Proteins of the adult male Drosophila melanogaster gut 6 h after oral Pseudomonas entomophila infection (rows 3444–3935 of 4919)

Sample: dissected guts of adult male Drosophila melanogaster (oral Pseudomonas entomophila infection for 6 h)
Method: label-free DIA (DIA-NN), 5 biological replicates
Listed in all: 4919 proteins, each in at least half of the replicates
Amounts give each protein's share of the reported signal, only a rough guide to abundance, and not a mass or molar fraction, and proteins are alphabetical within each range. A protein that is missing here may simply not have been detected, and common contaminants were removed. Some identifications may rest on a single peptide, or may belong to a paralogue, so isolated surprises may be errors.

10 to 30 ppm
15010468 (Haloacid dehalogenase-like hydrolase domain-containing protein 2); 38B.13 (FI02810p); 4E-T (Eukaryotic translation initiation factor 4E transporter); AANATL5 (Arylalkylamine N-acetyltransferase-like 5); Aatf (Protein Aatf); abs (ATP-dependent RNA helicase abstrakt); acpP (Acyl carrier protein) from Pseudomonas entomophila; Acyp2 (Acylphosphatase-2); Adk3 (Adenosine kinase); AgmNAT (Agmatine N-acetyltransferase); AK-3 (Arginine kinase).
Aladin (Aladin); Alp5 (Alkaline phosphatase); alpha-Est8 (Carboxylic ester hydrolase); anon-AE003828.1 (5-hydroxyisourate hydrolase); anon-EST:fe1H12 (LD31969p); anon-EST:fe2A9 (Uncharacterized protein, isoform A); anon-EST:Posey113 (LD13611p); anon-WO0140519.58 (Fatty acyl-CoA reductase); anon-WO0172774.58 (LD47970p); anon2A5 (RE28913p); AnxB11 (Annexin B11).
apeB (Probable M18 family aminopeptidase 2) from Pseudomonas entomophila; AQP (Aquaporin); Arl5 (ADP-ribosylation factor-like 5); Arp10 (Actin-related protein 10, isoform A); Art4 (Probable histone-arginine methyltransferase CARMER); Asap (ArfGAP with SH3 domain, ANK repeat and PH domain-containing protein); Atg17 (Autophagy-related 17, isoform B); Atg3 (Autophagy-related 3); Atg9 (Autophagy-related protein 9); atms (RNA polymerase II-associated factor 1 homolog); Bap111 (Brahma associated protein 111kD).
BcDNA:RE41194 (GEO07745p1); BcDNA:SD10385 (Solute carrier family 66 member 2); Bcs1 (Mitochondrial chaperone BCS1); Bdbt (Protein Bride of doubletime); bero (UPAR/Ly6 domain-containing protein bero); BEST:GH10831 (RH54371p); betA (Oxygen-dependent choline dehydrogenase) from Pseudomonas entomophila; betB (Betaine aldehyde dehydrogenase) from Pseudomonas entomophila; Blos1 (Biogenesis of lysosome-related organelles complex 1 subunit 1); Bmcp (Mitochondrial uncoupling protein Bmcp); botv (Exostosin-3).
Brat1 (Integrator complex assembly factor Brat1); CaMKI (Calcium/calmodulin dependent protein kinase I); Cchl (Holocytochrome c-type synthase); Cdk12 (Cyclin-dependent kinase 12); Cf2 (Chorion transcription factor Cf2); CG10162 (Tr-type G domain-containing protein); CG10628 (GTP-binding protein 10 homolog); CG11583 (Ribosome biogenesis protein BRX1 homolog); CG11837 (Probable dimethyladenosine transferase); cg12129 (LD21545p); CG12822-PA (Uncharacterized protein, isoform A).
CG13770 (FI18525p1); CG14043 (KIF-binding protein); CG14100 (rRNA methyltransferase 3, mitochondrial); CG14286 (UPF0488 protein CG14286); CG14646-RA (GEO13452p1); CG15359 (GH27779p); CG1542 (Probable rRNA-processing protein EBP2 homolog); CG15612 (Uncharacterized protein, isoform B); CG16760 (Purine nucleoside phosphorylase); CG17465 (LD18032p); CG17528 (Serine/threonine-protein kinase CG17528).
CG17633 (Zinc carboxypeptidase A 1); CG17726 (Protein arginine methyltransferase NDUFAF7 homolog, mitochondrial); Cg17746 (protein-serine/threonine phosphatase); CG18490 (Uncharacterized protein, isoform K); CG2061 (LanC-like protein 3 homolog); CG2200 (Probable alpha-aspartyl dipeptidase); CG2691 (RRP12-like protein); CG32669 (Putative sodium-dependent multivitamin transporter); CG33331 (Phosphatidate cytidylyltransferase, mitochondrial); CG40146 (RE48874p); CG4196 (Uncharacterized protein, isoform D).
CG4666 (Protein THEM6); CG4951 (Uncharacterized protein CG4951); CG5065 (Putative fatty acyl-CoA reductase CG5065); CG5822 (LP22840p); CG6263 (Phospholipid-transporting ATPase); CG6316 (LD47413p); CG6448 (Uncharacterized protein, isoform K); CG6529 (FI03320p); CG6994 (ATP-dependent RNA helicase); CG7766 (Probable phosphorylase b kinase regulatory subunit alpha); CG7860 (Probable isoaspartyl peptidase/L-asparaginase CG7860).
cg7879 (FI22004p1); cg9143 (RNA helicase); CG9393 (Metaxin-1 homolog); CG9705 (Cold shock domain-containing protein CG9705); CG9798 (Elongation of very long chain fatty acids protein); CG9853 (Golgi to ER traffic protein 4 homolog); chk (Chaski, isoform A); CHKov2 (CHK domain ov2); ClC-a (Chloride channel protein 2); clpP (ATP-dependent Clp protease proteolytic subunit) from Pseudomonas entomophila; clt (Cricklet).
cm (Carmine, isoform A); Cnot4 (CCR4-NOT transcription complex subunit 4, isoform K); Cog6 (Conserved oligomeric Golgi complex subunit 6); CoRest (REST corepressor); Cpsf5 (Cleavage and polyadenylation specificity factor subunit 5); CrebB (Cyclic AMP response element-binding protein B); crn (Protein crooked neck); crp (Activator protein 4); crq (Protein croquemort); CstF50 (WD repeat-containing protein 55 homolog); Ctl1 (Choline transporter-like 1).
Ctl2 (Choline transporter-like 2); ctrip (E3 ubiquitin-protein ligase); Cyp318a1 (Probable cytochrome P450 318a1); Cyp4ac3/Cyp4ac1 (Probable cytochrome P450 4ac3); Cyp4p2 (Probable cytochrome P450 4p2); CysRS-m (Cysteine--tRNA ligase); Dci (Dodecenoyl-CoA delta-isomerase); Dgp-1 (Dgp-1, isoform A); Dhx15 (ATP-dependent RNA helicase DHX15 homolog); DIP2 (Disco-interacting protein 2); Dmac2 (Distal membrane arm assembly component 2).
Dmel\CG10062 (FXNA-like protease); Dmel\CG10375 (LD07883p); Dmel\CG10463 (tRNA-dihydrouridine(47) synthase); Dmel\CG10914 (RE23670p); Dmel\CG10916 (LD46221p); Dmel\CG1105 (LD44267p); Dmel\CG11095 (LP09908p); Dmel\CG11149 (FI01434p); Dmel\CG11158 (RH22417p); Dmel\CG11180 (Uncharacterized protein, isoform A); Dmel\CG11710 (Uncharacterized protein, isoform B).
Dmel\CG11920 (FI08810p); Dmel\CG12121 (RE59932p); Dmel\CG12177 (RE18811p); Dmel\CG12325 (LD10780p); Dmel\CG12608 (LD30439p); Dmel\CG1265 (Solute carrier family 66 member 3); Dmel\CG12848 (IP05433p); Dmel\CG12883 (IP04131p); Dmel\CG12909 (CG12909 protein); Dmel\CG12945 (FI11941p); Dmel\CG13126 (RE01590p).
Dmel\CG13323 (IP04046p); Dmel\CG14130 (IP06473p); Dmel\CG14641 (Pre-mRNA-splicing factor RBM22); Dmel\CG14712 (LD43047p); Dmel\CG15155 (Uncharacterized protein, isoform A); Dmel\CG15879 (AB hydrolase-1 domain-containing protein); Dmel\CG16753 (LD46404p); Dmel\CG16762 (LP12691p); Dmel\CG16812 (LD36945p); Dmel\CG17110 (N-acyl-aliphatic-L-amino acid amidohydrolase); Dmel\CG17776 (GEO10196p1).
Dmel\CG17928 (Cytochrome b5-related protein); Dmel\CG18746 (FI07222p); Dmel\CG2186 (Uncharacterized protein, isoform C); Dmel\CG2201 (RE24176p); Dmel\CG2310 (RE06389p); Dmel\CG2608 (LD19544p); Dmel\CG2663 (Uncharacterized protein, isoform A); Dmel\CG2747 (HEAT repeat-containing protein 5A); Dmel\CG30373 (GEO08456p1); Dmel\CG31267 (Peptidase S1 domain-containing protein); Dmel\CG31676 (Protein quiver).
Dmel\CG31717 (AT30094p); Dmel\CG32054 (Major facilitator superfamily (MFS) profile domain-containing protein); Dmel\CG3223 (GH08043p); Dmel\CG32536 (LD05272p); Dmel\CG33217 (RE15216p); Dmel\CG33340 (AT20732p); Dmel\CG33965 (RT07682p); Dmel\CG34150 (Complex III assembly factor LYRM7); Dmel\CG3511 (peptidylprolyl isomerase); Dmel\CG3704 (GPN-loop GTPase); Dmel\CG3808 (tRNA (uracil(54)-C(5))-methyltransferase).
Dmel\CG3862 (RCC1-like domain-containing protein); Dmel\CG40298 (MIP30541p); Dmel\CG42353 (GH03748p1); Dmel\CG4332 (Lipid scramblase CLPTM1L); Dmel\CG43346 (LD39232p2); Dmel\CG4462 (IP21853p); Dmel\CG4887 (FI21118p1); Dmel\CG5131 (Mitochondrial inner membrane protease ATP23); Dmel\CG5377 (FI07666p); Dmel\CG5515 (FI08802p); Dmel\CG5541 (RE23381p).
Dmel\CG5555 (BRCA1-associated protein); Dmel\CG5613 (Mannosyl-glycoprotein endo-beta-N-acetylglucosaminidase); Dmel\CG5916 (Growth hormone-regulated TBC protein 1); Dmel\CG5989 (GH26459p); Dmel\CG6052 (ABC transporter domain-containing protein); Dmel\CG6184 (Uncharacterized protein, isoform F); Dmel\CG6218 (N-acetyl-D-glucosamine kinase); Dmel\CG6295 (RE23868p); Dmel\CG6329 (Protein quiver); Dmel\CG6769 (LD10434p); Dmel\CG6937 (RRM domain-containing protein).
Dmel\CG7182 (LD21269p); Dmel\CG7656 (FI11905p); Dmel\CG7739 (RE36966p); Dmel\CG7910 (AT07710p); Dmel\CG7943 (SD08549p); Dmel\CG8353 (Cytidine deaminase); Dmel\CG8613 (RE10908p); Dmel\CG8738 (Peptidase S1 domain-containing protein); Dmel\CG9314 (CG9314 protein); Dmel\CG9667 (RE31520p); Dmel\CG9752 (Queuosine salvage protein).
Dmel\CG9799 (WD repeat-containing protein 55 homolog); Dmel\CG9864 (LP19554p); Dmel\CG9915 (Uncharacterized protein, isoform B); Dme_CG9270 (Uncharacterized protein); Dmtn (Dementin, isoform H); dpy (Dumpy, isoform Q); drpr (Protein draper); DS00941.11 (CG33306 protein); dsd (Distracted, isoform B); Dyb (Dystrobrevin, isoform F); ECSIT (Evolutionarily conserved signaling intermediate in Toll pathway, mitochondrial).
Edc3 (Enhancer of mRNA-decapping protein 3); Efa6 (PH and SEC7 domain-containing protein); EG:100G10.1 (EG:100G10.1 protein); Ehbp1 (Eps15 homology domain containing protein-binding protein 1, isoform F); eIF2D (Eukaryotic translation initiation factor 2D); Elp1 (Elongator complex protein 1); Elp3 (Elongator complex protein 3); exd (Homeobox protein extradenticle); fab1 (Putative 1-phosphatidylinositol 3-phosphate 5-kinase); FAM21 (WASH complex subunit 2); Fas1 (Fasciclin-1).
Fbl6 (F-box and leucine-rich repeat protein 6, isoform A); Fdx2 (Adrenodoxin-like protein 2, mitochondrial); fidipidine (Coiled-coil domain-containing protein 93); FIG4 (FIG4 phosphoinositide 5-phosphatase); fl(2)d (Pre-mRNA-splicing regulator female-lethal(2)D); frc (UDP-sugar transporter UST74c); FRG1 (Protein FRG1 homolog); Frq2 (Frequenin-2); GAPcenA (GTPase activating protein and centrosome-associated, isoform B); GCC88 (GRIP and coiled-coil domain containing 88 kDa); Gdap2 (Protein GDAP2 homolog).
Git (ARF GTPase-activating protein Git); Gld (Glucose dehydrogenase [FAD, quinone]); Glut1 (Glucose transporter type 1); Glyat (Glycine N-acyltransferase); glyQ (Glycine--tRNA ligase alpha subunit) from Pseudomonas entomophila; Gmer (Probable GDP-L-fucose synthase); GNBP-like (CG12780 protein); Gnf1 (Replication factor C subunit 1); Gos28 (Golgi SNAP receptor complex member 1); Gp150 (Gp150, isoform D); Gpkow (FI23980p1).
GramD1B (GRAM domain containing 1B, isoform E); Grx5 (Glutaredoxin-related protein 5, mitochondrial); GstE11 (Glutathione S transferase E11, isoform A); GstT2 (Glutathione S transferase T2); Hacd2 (Very-long-chain (3R)-3-hydroxyacyl-CoA dehydratase); Heatr1 (HEAT repeat-containing protein 1 homolog); hiro (Retinoid-inducible serine carboxypeptidase); Hlc (RNA helicase); HP1c (Heterochromatin protein 1c); hpo (Serine/threonine-protein kinase hippo); hppy (Happyhour, isoform A).
Hpr1 (Hpr1); Hsp27 (Heat shock protein 27); Idgf1 (Chitinase-like protein Idgf1); IleRS-m (Isoleucine--tRNA ligase); IntS11 (Integrator complex subunit 11); Inx3 (Innexin inx3); Ipo9 (Importin-9); iscS (Cysteine desulfurase IscS) from Pseudomonas entomophila; ispG (4-hydroxy-3-methylbut-2-en-1-yl diphosphate synthase (flavodoxin)) from Pseudomonas entomophila; ispH (4-hydroxy-3-methylbut-2-enyl diphosphate reductase) from Pseudomonas entomophila; jbug (Jitterbug, isoform N).
Jra (Transcription factor Jra); Jupiter (Microtubule-associated protein Jupiter); kay (Transcription factor kayak, isoforms A/B/F); Kaz (E3 ubiquitin-protein transferase MAEA); Klp98A (Kinesin-like protein Klp98A); l(1)G0004 (RNA-binding protein pno1); l(2)05287 (FI12406p); l(2)34Fd (Nucleolar protein 10); l(2)k01209 (Uridine kinase); l(3)72Dn (Lethal (3) 72Dn, isoform B); l(3)87Df (Cytochrome c oxidase assembly protein COX20, mitochondrial).
lambdaTry (LambdaTry); Lamtor4 (Ragulator complex protein LAMTOR4 homolog); lectin-30A (IP20609p); leuA (2-isopropylmalate synthase) from Pseudomonas entomophila; ligA (DNA ligase) from Pseudomonas entomophila; Liprin-beta (AT31531p); Lsd-1 (Lipid storage droplets surface-binding protein 1); LSm7 (U6 snRNA-associated Sm-like protein LSm7); lsn (Vacuolar-sorting protein SNF8); LTV1 (Protein LTV1 homolog); Mad (Protein mothers against dpp).
Madm (Nuclear receptor-binding protein homolog); MagR (Iron-sulfur cluster assembly 1 homolog, mitochondrial); mats (MOB kinase activator-like 1); MCU (Calcium uniporter protein, mitochondrial); MED1 (Mediator of RNA polymerase II transcription subunit 1); Mekk1 (Mekk1, isoform B); MEP-1 (MEP-1, isoform A); Mesh1 (Guanosine-3',5'-bis(diphosphate) 3'-pyrophosphohydrolase MESH1); MetRS-m (Methionine--tRNA ligase, mitochondrial); Mettl1 (tRNA (guanine-N(7)-)-methyltransferase); Mettl2 (tRNA N(3)-methylcytidine methyltransferase Mettl2).
mex1 (Protein midgut expression 1); MFS3 (Major facilitator superfamily transporter 3); mlt (GH13040p); Mob4 (MOB kinase activator-like 4); Mocs2B (Molybdopterin synthase catalytic subunit); MRG15 (NuA4 complex subunit EAF3 homolog); mRpL32 (Large ribosomal subunit protein bL32m); mRpL43 (Mitochondrial ribosomal protein L43); mRpL50 (39S ribosomal protein L50, mitochondrial); mRpS24 (Small ribosomal subunit protein uS3m); mRpS33 (Small ribosomal subunit protein mS33).
mRRF2 (Ribosome-releasing factor 2, mitochondrial); MTA1-like (Metastasis associated 1-like, isoform D); Mtp (Microsomal triacylglycerol transfer protein); Myd88 (LD20892p); Naa35 (N-alpha-acetyltransferase 35, NatC auxiliary subunit homolog); Nab2 (Zinc finger CCCH domain-containing protein 14); nec (GH10112p); Nedd8 (Ubiquitin-like protein NEDD8); Nep1 (Neprilysin-1); Nepl11 (GH23891p); NKCC (GH09711p).
Noc1 (Nucleolar complex protein 1); Not3 (CCR4-NOT transcription complex subunit 3, isoform A); Nprl2 (GATOR complex protein NPRL2); Ns2 (Nucleolar GTP-binding protein 2); Ns3 (Large subunit GTPase 1 homolog); Ns4 (Guanine nucleotide-binding protein-like 1); Nup133 (Nuclear pore complex protein Nup133); Nup37 (Nucleoporin Nup37); Nup58 (Nuclear pore complex protein Nup58); nusB (Transcription antitermination protein NusB) from Pseudomonas entomophila; Obp83cd (Odorant-binding protein 83cd).
osy (Oskyddad, isoform A); p120ctn (Adherens junction protein p120); Pal2 (Peptidyl-alpha-hydroxyglycine alpha-amidating lyase 2); PAN2 (PAN2-PAN3 deadenylation complex catalytic subunit PAN2); Pde1c (Dual specificity calcium/calmodulin-dependent 3',5'-cyclic nucleotide phosphodiesterase 1); Pde8 (High affinity cAMP-specific and IBMX-insensitive 3',5'-cyclic phosphodiesterase 8); Pdp (GM14286p); pdxJ (Pyridoxine 5'-phosphate synthase) from Pseudomonas entomophila; PDZ-GEF (Dizzy isoform AII); pea/Dhx15 (ATP-dependent RNA helicase DHX8); PEK (Eukaryotic translation initiation factor 2-alpha kinase).
pelo (Protein pelota); Pfdn2 (Probable prefoldin subunit 2); Pgant7 (N-acetylgalactosaminyltransferase 7); pheS (Phenylalanine--tRNA ligase alpha subunit) from Pseudomonas entomophila; Phf5a (PHD finger-like domain-containing protein 5A); PhLP2 (Phosducin-like protein 2); Pi3K59F (Phosphatidylinositol 3-kinase catalytic subunit type 3); PIG-G (GPI ethanolamine phosphate transferase 2); PIG-N (GPI ethanolamine phosphate transferase 1); Pkg21D (cGMP-dependent protein kinase, isozyme 1); Plekhm1 (Pleckstrin homology and RUN domain containing M1).
Pnn (Pinin, isoform B); Polr1G (GM15303p); Pop1 (FI18256p1); Pp4-19C (Serine/threonine-protein phosphatase 4 catalytic subunit); Prp40 (LD24714p); Prp4k (Serine/threonine-protein kinase PRP4 homolog); PSEEN1090 (Nucleotide-binding protein PSEEN1090) from Pseudomonas entomophila; PSEEN1741 (Putative phosphoenolpyruvate synthase regulatory protein) from Pseudomonas entomophila; PSEEN4356 (Oxaloacetate decarboxylase) from Pseudomonas entomophila; Psn (Presenilin homolog); Ptpmeg2 (Tyrosine-protein phosphatase non-receptor type 9).
purM (Phosphoribosylformylglycinamidine cyclo-ligase) from Pseudomonas entomophila; purT (Formate-dependent phosphoribosylglycinamide formyltransferase) from Pseudomonas entomophila; Rab21 (Ras-related protein Rab-21); Rab30 (Ras-related protein Rab-30); Rab9 (small monomeric GTPase); Rb97D (Ribonucleoprotein RB97D); rdgBbeta (Cytoplasmic phosphatidylinositol transfer protein 1); rdog (LD17001p); RfC38 (Replication factor C 38kD subunit, isoform A); RhoGAP15B (Rho GTPase activating protein at 15B, isoform C); ric8a (Chaperone Ric-8).
Rim2 (Mitochondrial carrier protein Rim2); Rip11 (Rab11 interacting protein, isoform A); robl (Dynein light chain roadblock); RpL37-2 (Large ribosomal subunit protein L37-2); Rrp4 (Ribosomal RNA-processing protein 4); Rrp45 (Exosome complex component RRP45); Rrp46 (FI06805p); Rsf1 (RNA-binding protein Rsf1); Rtc1 (Probable RNA 3'-terminal phosphate cyclase-like protein); RyR (Ryanodine receptor); S-Lap2 (Cytosol aminopeptidase).
S-Lap3 (Cytosol aminopeptidase); S-Lap8 (Cytosol aminopeptidase); salt (FI19428p1); Sap47 (Synapse-associated protein of 47 kDa); Sara (Zinc finger FYVE domain-containing protein); sbr (Nuclear RNA export factor 1); SCAR (Wiskott-Aldrich syndrome protein family member); scramb2 (Phospholipid scramblase); Sec10 (Exocyst complex component 5); Sec15 (Exocyst complex component 6); Sec6 (Exocyst complex component 3).
Sec71 (LD29171p); Secp43 (tRNA selenocysteine-associated protein 1); serS (Serine--tRNA ligase) from Pseudomonas entomophila; Setd3 (Actin-histidine N-methyltransferase); Sfp70A4 (GEO11768p1); Sgp (Fatty acyl-CoA reductase); Shawn (Solute carrier family 25 protein Shawn); sigmar (Protein salivary glands marred); Sirt4 (NAD-dependent protein deacylase Sirt4); Ski6 (FI07225p); SkpA (GEO01111p1).
SLIRP2 (GEO11133p1); Slmap (Sarcolemmal membrane-associated protein); SMC1 (Structural maintenance of chromosomes protein); Smg5 (LD36341p); Smyd5 (Histone-lysine N-trimethyltransferase SMYD5); Snap29 (LD03592p); Socs44A (LP02169p); SP (Accessory gland-specific peptide 70A); spdi (FI18193p1); Spn77Ba (Serine protease inhibitor 77Ba); Spt6 (Transcription elongation factor SPT6).
Srr (L-serine deaminase); stc (Protein shuttle craft); Strica (DREAM); Strip (AT25231p); Su(dx) (E3 ubiquitin-protein ligase Su(dx)); su(Hw) (Zinc finger protein su(Hw)); syd (JNK-interacting protein 3); Sym (Symplekin); Syx1A (Syntaxin-1A); Syx6 (HL02043p); Syx8 (Syntaxin 8).
tai (Taiman, isoform G); Tbc1d15-17 (TBC1 domain family member 15); Tbc1d22 (LD44506p); TBCD (Tubulin-specific chaperone D); Tdrd3 (Tudor domain-containing protein 3); Tes (Testin); tex (FI07663p); thiC (Phosphomethylpyrimidine synthase) from Pseudomonas entomophila; thiG (Thiazole synthase) from Pseudomonas entomophila; tho2 (THO complex subunit 2); thoc5 (THO complex subunit 5).
Timp (Tissue inhibitor of metalloproteinase); Tmem63 (Mechanosensitive cation channel Tmem63); TMPK (Thymidylate kinase); Tmx3 (LD24073p); Tom6 (GEO13367p1); Top3beta (DNA topoisomerase 3-beta); Tpc1 (Mitochondrial thiamine pyrophosphate carrier); trc (Serine/threonine-protein kinase tricornered); Trl (Transcription activator GAGA); Trm1 (tRNA (guanine(26)-N(2))-dimethyltransferase); Trmt10A (tRNA (guanine(9)-N(1))-methyltransferase Trmt10A).
trpA (Tryptophan synthase alpha chain) from Pseudomonas entomophila; trpC (Indole-3-glycerol phosphate synthase) from Pseudomonas entomophila; Trs33 (Trafficking protein particle complex subunit 6B); Tsf2 (Transferrin 2); Tsp42Ea (Tetraspanin); Tsp96F (Tetraspanin); Ttc19 (Tetratricopeptide repeat protein 19 homolog, mitochondrial); ttk (Protein tramtrack, alpha isoform); TTLL12 (LD38689p); twin (Poly(A)-specific ribonuclease); U4-U6-60K (SD09427p).
Ube4A (Ubiquitin conjugation factor E4 A); Ubr3 (E3 ubiquitin-protein ligase Ubr3); Uck (Uridine-cytidine kinase); Ugt303A1 (UDP-glucuronosyltransferase); Ugt36A1 (IP04436p); Ugt37C1 (EG:EG0003.4 protein); Upf1 (Regulator of nonsense transcripts 1 homolog); Upf3 (FI21285p1); usp (Protein ultraspiracle); Usp16-45 (Ubiquitin carboxyl-terminal hydrolase 16/45); ValRS-m (Valine--tRNA ligase).
Vps28 (Vacuolar protein sorting-associated protein 28 homolog); wall (IP11764p); wds (Protein will die slowly); XRCC1 (FI04011p); yip7 (Machete); Ythdf (YTH domain-containing family protein); Zmynd10 (Zinc finger MYND domain-containing protein 10 homolog); ZnT41F (LD05335p).